## Homo sapiens VAMP3, Vesicle-associated membrane protein 3 (entries 1 to 268 of 806)

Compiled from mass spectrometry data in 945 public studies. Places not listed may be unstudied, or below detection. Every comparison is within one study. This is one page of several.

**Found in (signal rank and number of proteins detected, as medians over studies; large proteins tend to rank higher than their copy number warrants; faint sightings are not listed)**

retina | rank 160 of 2100 (1 study)
duodenum | rank 140 of 1200 (1 study)
KYSE-270 cells | rank 480 of 8300 (1 study)
microglia | rank 460 of 7200 (1 study)
intestine | rank 260 of 2200 (1 study)
chorionic villus | rank 160 of 680 (1 study)
HMEC-1 cells | rank 350 of 3300 (1 study)
skin organoid epidermis | rank 520 of 7100 (1 study)
sperm | rank 380 of 3300 (8 studies, middle half 260 to 560)
melanoma tumor | rank 380 of 2700 (1 study)
SK-MEL-239 cells | rank 510 of 4700 (1 study)
hepatocyte-like cells | rank 510 of 3300 (1 study)
neutrophils | rank 510 of 3200 (3 studies, 480 to 1100)
NBL-S cells | rank 560 of 3900 (1 study)
femoral artery | rank 550 of 3600 (1 study)
bile duct | rank 650 of 4600 (1 study)
adipose-derived stem cells | rank 530 of 3100 (1 study)
SU.86.86 cells | rank 880 of 7900 (1 study)
right atrial appendage | rank 650 of 3900 (1 study)
glioma stem cells | rank 870 of 7000 (3 studies, 760 to 3100)
SUM159PT cells | rank 760 of 5300 (3 studies, 620 to 3100)
451Lu cells | rank 680 of 4000 (1 study)
fibroblasts | rank 750 of 4700 (4 studies, 490 to 1900)
CuFi-5 cells | rank 670 of 3700 (1 study)
T24 cells | rank 840 of 5700 (3 studies, 370 to 3600)
adipose tissue mast cells | rank 610 of 3000 (1 study)
HT-1080 cells | rank 800 of 5000 (3 studies, 720 to 4500)
skin mast cells | rank 620 of 2900 (1 study)
MNT-1 cells | rank 870 of 5800 (2 studies, 560 to 1200)
hepatic stellate cells | rank 920 of 6400 (1 study)
jejunal enteroids | rank 950 of 6700 (1 study)
OMM2.5 cells | rank 680 of 3400 (1 study)
T-REx-293 cells | rank 990 of 7100 (2 studies, 710 to 1300)
HUVEC-CS cells | rank 920 of 5900 (1 study)
monocyte-derived macrophages | rank 780 of 4300 (9 studies, middle half 670 to 1400)
LX-2 cells | rank 1000 of 7300 (2 studies, 590 to 1500)
podocytes | rank 620 of 2700 (2 studies, 500 to 740)
SK-N-BE(2)-C cells | rank 820 of 4700 (1 study)
KGN cells | rank 810 of 4600 (2 studies, 590 to 1000)
articular chondrocytes | rank 1000 of 7200 (1 study)
myotubes | rank 610 of 2500 (3 studies, 410 to 840)
skeletal muscle myotubes | rank 720 of 3400 (2 studies, 380 to 1100)
alveoli | rank 460 of 1400 (1 study)
SNU-387 cells | rank 980 of 6300 (2 studies, 950 to 1000)
BeWo b30 cells | rank 780 of 4000 (1 study)
endothelial colony forming cells | rank 1100 of 8300 (1 study)
semen | rank 530 of 1800 (1 study)
SK-MEL-28 cells | rank 1000 of 7000 (2 studies, 540 to 1600)
TT cells | rank 1100 of 8100 (1 study)
glomeruli | rank 500 of 1600 (3 studies, 150 to 1700)
U-87 MG cells | rank 910 of 5200 (4 studies, 490 to 910)
muscle-tendon tissue | rank 700 of 3000 (1 study)
myoblasts (Homo sapiens with Zika virus) | rank 740 of 3300 (1 study)
cardiac endothelial cells | rank 1200 of 8400 (1 study)
epidermal keratinocytes | rank 700 of 2900 (3 studies, 630 to 1200)
blood outgrowth endothelial cells | rank 1200 of 8300 (1 study)
tonsil | rank 930 of 5000 (1 study)
colon submucosa/wall | rank 730 of 3000 (1 study)
mesenchymal stem cells | rank 1100 of 6800 (3 studies, 1100 to 2900)
colon cancer cells | rank 1100 of 6100 (1 study)
SU-DIPGXIII cells | rank 690 of 2600 (1 study)
AC16 cells | rank 1100 of 6500 (2 studies, 710 to 1500)
amnion | rank 630 of 2100 (1 study)
liver endothelial cells | rank 1300 of 8400 (1 study)
Expi293F cells | rank 800 of 3400 (1 study)
epithelium overlying fibroblastic foci | rank 690 of 2500 (1 study)
pancreatic stroma | rank 620 of 2000 (1 study)
cardiac microtissue | rank 800 of 3300 (1 study)
circulating osteoprogenitor cells | rank 740 of 2900 (1 study)
platelets | rank 790 of 3100 (3 studies, 630 to 2400)
HFF-1 cells | rank 980 of 4700 (4 studies, 890 to 1300)
BEAS-2B cells | rank 1000 of 5100 (2 studies, 220 to 1800)
gastric tumor tissue | rank 550 of 1500 (1 study)
EBC-1 cells | rank 1000 of 5000 (2 studies, 940 to 1100)
kidney endothelial cells | rank 1300 of 8500 (1 study)
monocytes | rank 810 of 3100 (2 studies, 680 to 940)
small airway | rank 750 of 2600 (1 study)
MD55A3 cells | rank 1300 of 7700 (1 study)
synovial fibroblasts | rank 940 of 4100 (2 studies, 830 to 1000)
hTERT-BJ-5ta fibroblasts | rank 710 of 2300 (1 study)
substantia nigra | rank 860 of 3400 (2 studies, 89 to 1600)
esophagus | rank 1100 of 5800 (3 studies, 760 to 4000)
glioblastoma cells | rank 1000 of 4800 (4 studies, 400 to 2400)
macrophages | rank 900 of 3600 (2 studies, 770 to 1000)
RCC4 cells | rank 1200 of 6300 (1 study)
hepatic progenitor cells | rank 870 of 3400 (1 study)
bone marrow | rank 660 of 1900 (1 study)
BT40 cells | rank 1000 of 4600 (1 study)
skin fibroblasts | rank 1000 of 4400 (7 studies, 520 to 1300)
bone marrow mesenchymal progenitor cells | rank 900 of 3500 (1 study)
MRC-5 cells | rank 550 of 1300 (1 study)
NLF cells | rank 920 of 3600 (1 study)
H226 cells | rank 870 of 3100 (1 study)
peripheral blood mononuclear cells | rank 1000 of 4500 (2 studies, 600 to 1500)
iPSC-derived skeletal muscle cells | rank 530 of 1200 (1 study)
H1975 cells | rank 860 of 3000 (1 study)
LPS141 cells | rank 1300 of 6600 (1 study)
OVCAR-3 cells | rank 1500 of 8700 (2 studies, 1300 to 1700)
ECRF24 cells | rank 920 of 3300 (1 study)
SCC-25 cells | rank 910 of 3300 (1 study)
Ewing sarcoma cells | rank 1400 of 7300 (1 study)
honeycomb cyst airway | rank 960 of 3500 (1 study)
lung endothelial cells | rank 1500 of 8500 (1 study)
RPTEC/TERT1 cells | rank 1000 of 4000 (1 study)
keratinocytes | rank 1000 of 4100 (6 studies, 330 to 1600)
HK-2 cells | rank 1100 of 4600 (2 studies, 590 to 1600)
HUVEC | rank 1300 of 6300 (6 studies, 580 to 3400)
mature monocyte-derived dendritic cells (Homo sapiens with human herpesvirus 1) | rank 1000 of 3800 (1 study)
myocardium | rank 1300 of 6000 (1 study)
OPM-2 cells | rank 1500 of 8100 (1 study)
liver sinusoidal endothelial cells | rank 1400 of 6800 (1 study)
brain endothelial cells | rank 1500 of 8500 (1 study)
bronchoalveolar lavage fluid | rank 1100 of 4600 (1 study)
induced hepatocytes | rank 1300 of 5900 (1 study)
aortic endothelial cells | rank 1300 of 6100 (2 studies, 1100 to 1500)
VCaP cells | rank 1400 of 7100 (1 study)
iPSC-derived endothelial cells | rank 1400 of 6700 (1 study)
H441 cells | rank 1500 of 7700 (2 studies, 1200 to 1800)
SK-OV-3 cells | rank 1200 of 4800 (3 studies, 530 to 3100)
fibroblastic foci | rank 890 of 2700 (1 study)
bone marrow mesenchymal stromal cells | rank 1200 of 4800 (2 studies, 910 to 1500)
A431 cells | rank 1200 of 4400 (3 studies, 550 to 3800)
bronchial epithelial cells | rank 1100 of 3600 (2 studies, 560 to 1500)
JSQ-3 cells | rank 1000 of 3300 (1 study)
Huh7 xenograft tumor (Homo sapiens with Mus musculus) | rank 1200 of 4400 (1 study)
intestinal organoid monolayers (Homo sapiens with microbial community) | rank 1400 of 6300 (1 study)
HFE145 cells | rank 860 of 2400 (1 study)
peripheral blood AML blasts | rank 1300 of 5500 (1 study)
mature monocyte-derived dendritic cells (Homo sapiens with human herpesvirus 2) | rank 1100 of 3800 (1 study)
iPSC-derived cardiomyocytes | rank 1000 of 3300 (5 studies, 590 to 3000)
Hs 766T cells | rank 810 of 2100 (1 study)
HaCaT cells | rank 1600 of 8400 (3 studies, 1500 to 1800)
H4 neuroglioma cells | rank 1000 of 3500 (1 study)
jejunal mucosa | rank 1400 of 6400 (1 study)
MCF10A cells | rank 1500 of 6800 (6 studies, 680 to 4600)
monocyte-derived mature dendritic cells | rank 1100 of 3900 (1 study)
granulosa cells | rank 1100 of 4000 (4 studies, 360 to 1400)
lung alveoli | rank 750 of 1700 (1 study)
HEK293 cells | rank 1400 of 6000 (37 studies, middle half 1100 to 2000)
AMO-1 cells | rank 1300 of 5300 (1 study)
NT2 cells | rank 1400 of 6100 (2 studies, 1200 to 1700)
teratoma | rank 1100 of 3400 (1 study)
Huh7 cells | rank 1600 of 7300 (10 studies, middle half 800 to 2100)
HT-29 cells | rank 1600 of 7100 (6 studies, 620 to 3400)
monocyte-derived mature dendritic cells (Homo sapiens with Human alphaherpesvirus 1) | rank 1200 of 3900 (1 study)
MDA-MB-231 cells | rank 1300 of 4600 (26 studies, middle half 940 to 1900)
placental villi | rank 1100 of 3200 (1 study)
glioblastoma stem cells | rank 1000 of 2900 (2 studies, 570 to 1400)
ERα-CALUX cells | rank 1300 of 4700 (1 study)
ACHN cells | rank 1100 of 3400 (1 study)
monocyte-derived mature dendritic cells (Homo sapiens with Human alphaherpesvirus 2) | rank 1200 of 3900 (1 study)
K029A cells | rank 1500 of 6300 (1 study)
C3A cells | rank 1100 of 3400 (1 study)
ascending colon | rank 900 of 2300 (1 study)
QH cells | rank 1100 of 3500 (1 study)
SKOV3-IP1 cells | rank 1500 of 6300 (1 study)
HFF-1 cells (Homo sapiens with Monkeypox virus) | rank 1000 of 3000 (1 study)
skull | rank 1100 of 3300 (1 study)
LGG275 astrocytoma cells | rank 1400 of 5300 (1 study)
placental villi (Homo sapiens with Zika virus) | rank 1100 of 3200 (1 study)
HFF-1 cells (Homo sapiens with Human betaherpesvirus 5) | rank 1400 of 5100 (1 study)
oral squamous cell carcinoma tissue | rank 780 of 1700 (1 study)
SW480 cells | rank 1600 of 7400 (6 studies, 900 to 3000)
N/TERT keratinocytes | rank 1300 of 4700 (1 study)
meibomian gland carcinoma cells | rank 1200 of 3800 (1 study)
bronchial epithelial cells (Homo sapiens with Severe acute respiratory syndrome coronavirus 2) | rank 1400 of 5400 (1 study)
HBEC3-KT cells | rank 1300 of 4600 (1 study)
jejunal enterocytes | rank 1500 of 6200 (1 study)
1321N1 cells | rank 2000 of 11000 (1 study)
blood platelets | rank 850 of 1900 (3 studies, 380 to 1900)
exocrine pancreas parenchyma | rank 960 of 2500 (1 study)
internal thoracic artery endothelial cells | rank 1100 of 3000 (1 study)
HEL cells | rank 1400 of 5500 (1 study)
Caki-2 cells | rank 1100 of 3300 (1 study)
myoblasts | rank 1000 of 2700 (2 studies, 810 to 1200)
LM3 cells | rank 1400 of 5300 (1 study)
anterior lens capsule | rank 1500 of 5500 (1 study)
bronchial epithelial cells (Homo sapiens with Severe acute respiratory syndrome-related coronavirus) | rank 1500 of 5400 (1 study)
OECM-1 cells | rank 1600 of 6700 (1 study)
ovarian tumor | rank 1700 of 7300 (3 studies, 1400 to 3000)
enteroids | rank 1600 of 6300 (1 study)
LP-1 cells | rank 1800 of 8100 (1 study)
Caki-1 cells | rank 1100 of 2800 (2 studies, 1000 to 1100)
mature monocyte-derived dendritic cells | rank 1200 of 3800 (1 study)
GAMG cells | rank 1700 of 7000 (2 studies, 1600 to 1700)
tumor pericytes | rank 1500 of 5600 (1 study)
endometrial stromal cells | rank 720 of 1300 (1 study)
red blood cells | rank 580 of 840 (1 study)
synovial membrane | rank 1700 of 7000 (1 study)
sonicate fluid | rank 1100 of 2700 (1 study)
PC-3 cells | rank 1600 of 6600 (6 studies, 1000 to 2700)
intestinal epithelial cell monolayers | rank 1500 of 5500 (1 study)
urinary bladder | rank 800 of 1600 (1 study)
VL-17A cells | rank 1600 of 6100 (1 study)
head and neck squamous cell carcinoma tumor | rank 1900 of 9200 (1 study)
HEK293T cells | rank 1500 of 5300 (34 studies, middle half 1200 to 2300)
PEO1 cells | rank 1600 of 6300 (1 study)
Flp-In 293 cells | rank 1800 of 7700 (1 study)
bone marrow stromal stem cells | rank 1200 of 3700 (1 study)
Panc-1 cells | rank 1600 of 6200 (6 studies, 820 to 3600)
CFPAC-1 cells | rank 950 of 2100 (1 study)
dermal fibroblasts | rank 1600 of 5700 (9 studies, middle half 1400 to 2000)
adrenal medulla | rank 1000 of 2400 (1 study)
A549 cells | rank 1600 of 6300 (18 studies, middle half 1200 to 2500)
SK-HEP-1 cells | rank 1300 of 3600 (1 study)
HSC-6 cells | rank 1200 of 3200 (1 study)
U251 cells | rank 1400 of 4500 (2 studies, 830 to 2000)
blood | rank 1200 of 3400 (1 study)
intracellular in epithelial cells (Pseudomonas aeruginosa with Homo sapiens) | rank 1400 of 4200 (1 study)
glomerulus | rank 860 of 1700 (2 studies, 580 to 1100)
spleen | rank 1200 of 3200 (1 study)
brain microvascular endothelial cells | rank 1500 of 4900 (5 studies, 680 to 1800)
RD cells | rank 1900 of 7700 (2 studies)
alveolar type 2 epithelial cells | rank 1100 of 2600 (1 study)
gastric tumor stroma | rank 840 of 1500 (1 study)
adipocytes | rank 1200 of 3000 (1 study)
HMC3 cells | rank 1900 of 8100 (2 studies, 1200 to 2600)
BT12 cells | rank 1000 of 2400 (1 study)
lung tumor | rank 1500 of 5100 (4 studies, 870 to 3000)
SUIT-2.028 cells | rank 900 of 1700 (1 study)
dermis | rank 1100 of 2500 (2 studies, 270 to 1900)
colorectal adenoma | rank 1600 of 5200 (2 studies, 1400 to 1700)
iPSC-derived midbrain dopaminergic neurons | rank 1800 of 6800 (2 studies, 350 to 3200)
endothelial cells | rank 1400 of 4300 (1 study)
peripheral blood leukemia cells | rank 1700 of 5600 (3 studies, 1600 to 1900)
MDA-MB-436 cells | rank 890 of 1600 (1 study)
3D bone model | rank 1300 of 3300 (1 study)
MelJuSo cells | rank 1600 of 5000 (2 studies, 1400 to 1800)
urothelial tumor cells | rank 1400 of 3700 (1 study)
kidney organoids | rank 1400 of 3800 (2 studies, 840 to 1900)
SH-SY5Y cells | rank 1900 of 7100 (9 studies, middle half 1000 to 3400)
H4 cells | rank 1600 of 5100 (1 study)
myospheres | rank 1100 of 2500 (1 study)
gastric tumor tissue immune cells | rank 910 of 1600 (1 study)
OMM2.3 cells | rank 1300 of 3300 (1 study)
OV231 cells | rank 1900 of 7200 (1 study)
SUIT-2 cells | rank 1000 of 2100 (1 study)
RH36 cells | rank 1500 of 4300 (1 study)
SK-N-SH cells (Homo sapiens with Japanese encephalitis virus) | rank 1300 of 3200 (1 study)
left atrium | rank 1700 of 5300 (1 study)
coronary artery endothelial cells | rank 1300 of 3100 (3 studies, 890 to 1800)
gingiva | rank 880 of 1400 (1 study)
HEK293 Flp-In cells | rank 2100 of 8400 (1 study)
visceral adipose tissue | rank 1000 of 1900 (2 studies, 910 to 1100)
RPE1 cells | rank 1300 of 3000 (5 studies, 790 to 1900)
DLD-1 cells | rank 1600 of 4600 (7 studies, 940 to 2300)
intrahepatic cholangiocarcinoma cell lines | rank 1200 of 2700 (1 study)
H460 cells | rank 1300 of 3000 (1 study)
kidney tubulointerstitium | rank 1900 of 6800 (1 study)
LOUCY cells | rank 1400 of 3600 (1 study)
umbilical vein endothelial cells | rank 1500 of 4100 (6 studies, 730 to 2900)
paraganglioma | rank 1400 of 3500 (1 study)
HCT116 cells | rank 1800 of 5700 (23 studies, middle half 1500 to 2400)
monocyte-derived dendritic cells | rank 1100 of 2100 (1 study)
transplanted colon organoids | rank 1600 of 4700 (1 study)
liver | rank 1700 of 4900 (11 studies, middle half 1000 to 1800)
HepG2 cells | rank 1900 of 6700 (17 studies, middle half 1600 to 2700)
SK-N-SH cells (Homo sapiens with West Nile virus) | rank 1300 of 3200 (1 study)
NCI-H2030 cells | rank 1800 of 5600 (2 studies, 1500 to 2000)
EGI-1 cells | rank 1800 of 5800 (1 study)
oral squamous cell carcinoma | rank 1600 of 4600 (1 study)
SW48 cells | rank 1400 of 3400 (1 study)
DU145 cells | rank 1900 of 6200 (2 studies, 1800 to 2000)
B cells | rank 1100 of 2000 (1 study)
skin | rank 1400 of 3600 (6 studies, 700 to 2700)
liver spheroids | rank 1900 of 5900 (1 study)
SCC61 cells | rank 1400 of 3300 (1 study)
Huh-7 Lunet cells | rank 1300 of 2700 (1 study)